**Macaca fascicularis RAB6A, RAB6A, member RAS oncogene family [A0A2K5U4X5]**

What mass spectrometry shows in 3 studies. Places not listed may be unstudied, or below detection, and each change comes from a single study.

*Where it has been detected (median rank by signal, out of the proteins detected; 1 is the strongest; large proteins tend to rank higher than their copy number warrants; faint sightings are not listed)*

liver | rank 370 of 4300 (1 study)
spinal cord | rank 840 of 5200 (1 study)

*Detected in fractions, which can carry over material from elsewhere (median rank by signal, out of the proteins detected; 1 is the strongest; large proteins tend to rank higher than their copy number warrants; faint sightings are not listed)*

cerebral cortex, synaptosomes | rank 650 of 7900 (1 study)